# Ccdc73, Coiled-coil domain-containing protein 73, Mus musculus

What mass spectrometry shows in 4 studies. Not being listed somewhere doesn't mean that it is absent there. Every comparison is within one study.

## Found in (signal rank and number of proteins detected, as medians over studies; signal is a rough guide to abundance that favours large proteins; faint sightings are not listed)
• urine | no. 630 of 2000 (1 study)
• round spermatids | no. 3300 of 7000 (1 study)
• cortical GFP-negative cells | no. 2700 of 4700 (1 study)
• spermatocytes | no. 4500 of 7000 (1 study)

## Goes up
• zygotene vs leptotene spermatocytes, in sorted male germ cells from mouse testis: 5x (n=3)

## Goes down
• Stra8-Cre Rnu11 (U11 snRNA) knockout vs control, in testes of postnatal day 14 mice: 1.6x (n=3)
• proximal tubule megalin deletion vs Cre-negative control, before cardiac arrest and CPR, in 24 h urine collections from adult LRP2(fl/fl);apoE-Cre mice: 2.7x (n=2)